# Bos taurus ADP ribosylation factor 5 (ARF5) [A4IFP7]

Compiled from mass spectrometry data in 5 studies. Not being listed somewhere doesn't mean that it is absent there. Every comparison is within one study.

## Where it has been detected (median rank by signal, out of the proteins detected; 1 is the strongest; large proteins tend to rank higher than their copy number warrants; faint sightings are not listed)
• 8-12 cell embryo | no. 540 of 1600 (1 study)
• blastocyst | no. 640 of 2200 (2 studies, 470 to 820)
• 4-6 cell embryo | no. 640 of 1600 (1 study)
• embryo | no. 1200 of 1700 (1 study)
• myoblasts | no. 2000 of 4800 (1 study)

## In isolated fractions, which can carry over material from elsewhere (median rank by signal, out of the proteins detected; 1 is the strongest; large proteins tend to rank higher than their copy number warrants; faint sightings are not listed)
• vitreous humor, extracellular vesicles | no. 240 of 970 (1 study)